Title: Daphnia magna EOG090X08IP – Methylthioribose-1-phosphate isomerase [A0A4Y7MJY1]

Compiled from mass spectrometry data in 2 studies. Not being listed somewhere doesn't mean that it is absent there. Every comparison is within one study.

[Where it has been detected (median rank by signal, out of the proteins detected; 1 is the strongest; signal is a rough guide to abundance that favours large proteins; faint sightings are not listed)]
whole organism [#1000 of 2300 (1 study)]
gut [#1800 of 5000 (1 study)]
whole body [#2200 of 4400 (1 study)]